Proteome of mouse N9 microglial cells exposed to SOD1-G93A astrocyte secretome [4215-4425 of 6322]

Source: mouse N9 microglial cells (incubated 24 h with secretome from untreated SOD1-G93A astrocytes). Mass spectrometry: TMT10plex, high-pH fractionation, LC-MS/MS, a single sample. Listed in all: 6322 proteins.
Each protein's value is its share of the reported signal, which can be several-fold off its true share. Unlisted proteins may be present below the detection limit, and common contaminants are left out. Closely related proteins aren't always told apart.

Zmym4: 43 ppm; RIN2: 43 ppm; ACBD5: 43 ppm; Znf655: 43 ppm; Pop7: 43 ppm; Nudt12: 43 ppm; Nudt3: 43 ppm; Angel2: 43 ppm; CD109: 43 ppm; Kpna3: 43 ppm; Wdr35: 43 ppm; Cmpk2: 43 ppm; Trex1: 43 ppm; Lnpk: 43 ppm; Birc5: 43 ppm; Ptgfrn: 43 ppm; Dgcr8: 43 ppm; Imp3: 43 ppm; Zc3h13: 43 ppm; Rpl35: 43 ppm; Dhcr24: 43 ppm; LRMP: 43 ppm; HN1L: 43 ppm; Txndc15: 43 ppm; Ccnd2: 43 ppm; PUS3: 43 ppm; Stim2: 43 ppm; RNASEL: 43 ppm; Gstk1: 43 ppm.
Pptc7: 43 ppm; Triap1: 43 ppm; Chlsn: 43 ppm; Dpy19l4: 43 ppm; Rap2b: 43 ppm; PRPF39: 43 ppm; Ogfr: 43 ppm; FUCA2: 43 ppm; Rpp14: 43 ppm; Micos13: 43 ppm; Selenbp2: 42 ppm; Sipa1l1: 42 ppm; Slc25a51: 42 ppm; Pip5k1a: 42 ppm; Nkiras2: 42 ppm; Zmym2: 42 ppm; PLSCR3: 42 ppm; Cyfip2: 42 ppm; Slc30a7: 42 ppm; Chd1l: 42 ppm; Tma16: 42 ppm; Rab22a: 42 ppm; MTM1: 42 ppm; Akt3: 42 ppm; Tom1: 42 ppm; Abt1: 42 ppm; JADE3: 42 ppm; Kiaa2013: 42 ppm; Rbm5: 42 ppm.
Gfer: 42 ppm; Cst3: 42 ppm; Smim12: 42 ppm; CREBBP: 42 ppm; Slc25a45: 42 ppm; Cggbp1: 42 ppm; CHD3: 42 ppm; Slc25a19: 42 ppm; Slc9a6: 42 ppm; ATP8A1: 42 ppm; C1QBP: 41 ppm; Nrp1: 41 ppm; LCLAT1: 41 ppm; Cfap20: 41 ppm; KIF14: 41 ppm; Zfand1: 41 ppm; Magi1: 41 ppm; Med28: 41 ppm; Serpinb1a: 41 ppm; Smarcd2: 41 ppm; Camlg: 41 ppm; Slc25a17: 41 ppm; ELP6: 41 ppm; HELZ: 41 ppm; Ociad1: 41 ppm; ENAH: 41 ppm; Alkbh5: 41 ppm; Cdk17: 41 ppm; Trip4: 41 ppm.
GM561: 41 ppm; ABCA2: 41 ppm; Zfand6: 41 ppm; GSG2: 41 ppm; Cwc25: 41 ppm; Lpcat2: 41 ppm; Dbr1: 41 ppm; Dtd1: 41 ppm; ICA1: 41 ppm; Man1a2: 41 ppm; Iah1: 41 ppm; MINK1: 41 ppm; Col5a2: 41 ppm; TRAM1: 41 ppm; NGEF: 41 ppm; Fam151b: 41 ppm; Xpnpep3: 41 ppm; Zc2hc1a: 41 ppm; Ogfod3: 41 ppm; CHTF18: 41 ppm; THNSL1: 41 ppm; Rmdn1: 41 ppm; FBXO11: 41 ppm; GOSR2: 41 ppm; Timm8a1: 41 ppm; CHD8: 41 ppm; Atp5pf: 41 ppm; Oma1: 41 ppm; ALDH5A1: 41 ppm.
BOLA3: 41 ppm; IGF1R: 41 ppm; Scyl3: 41 ppm; PPP4R2: 41 ppm; Spdl1: 41 ppm; Pus7l: 41 ppm; Znf598: 41 ppm; Limk2: 41 ppm; Sts: 41 ppm; Gzf1: 41 ppm; Cmbl: 41 ppm; Ppp1r18: 41 ppm; HNRNPH3: 41 ppm; TRAFD1: 41 ppm; Atp5me: 41 ppm; CENPO: 41 ppm; OSBPL3: 40 ppm; TRAPPC2: 40 ppm; Slirp: 40 ppm; Nhp2: 40 ppm; Gatd1: 40 ppm; Plcl2: 40 ppm; Paox: 40 ppm; Naxe: 40 ppm; Ppp1r37: 40 ppm; TAF2: 40 ppm; Exosc4: 40 ppm; Wdr77: 40 ppm; RASAL3: 40 ppm.
SAMD9L: 40 ppm; PHF8: 40 ppm; Eloa: 40 ppm; Fbxo30: 40 ppm; FMNL3: 40 ppm; TUBGCP4: 40 ppm; Sh2b2: 40 ppm; Bmp2k: 40 ppm; Arhgef40: 40 ppm; Mtx2: 40 ppm; SLC9A3R2: 40 ppm; PPIH: 40 ppm; Zfp326: 40 ppm; ARIH2: 40 ppm; Dph2: 40 ppm; Optn: 40 ppm; PHF10: 40 ppm; Osbpl6: 40 ppm; ABHD14B: 40 ppm; ALDOART2: 40 ppm; PHF3: 40 ppm; ARID1B: 40 ppm; NRBP1: 40 ppm; Nutf2: 40 ppm; CXXC1: 40 ppm; Polr3c: 40 ppm; GORASP1: 40 ppm; DOCK6: 40 ppm; ZFX: 40 ppm.
Stk17b: 40 ppm; IRAK3: 40 ppm; RPS6KC1: 40 ppm; PAPOLA: 39 ppm; ABLIM1: 39 ppm; NSMCE1: 39 ppm; MALSU1: 39 ppm; Ccdc134: 39 ppm; Slc25a40: 39 ppm; Znf280c: 39 ppm; Armc1: 39 ppm; GSTT1: 39 ppm; Tpst1: 39 ppm; Enpp3: 39 ppm; Nrbf2: 39 ppm; Palm: 39 ppm; KIF1C: 39 ppm; Fbxo42: 39 ppm; Iws1: 39 ppm; Dlgap5: 39 ppm; Fut8: 39 ppm; Dnajc1: 39 ppm; Ybx1: 39 ppm; Smap: 39 ppm; Trmt112: 39 ppm; PSMB9: 39 ppm; Tnc: 39 ppm; PPP3CB: 39 ppm; Rdh14: 39 ppm.
SYNGR2: 39 ppm; CCNH: 39 ppm; Fam114a1: 39 ppm; Pole2: 39 ppm; RPE: 39 ppm; Cyld: 39 ppm; Aurka: 39 ppm; Mblac1: 39 ppm.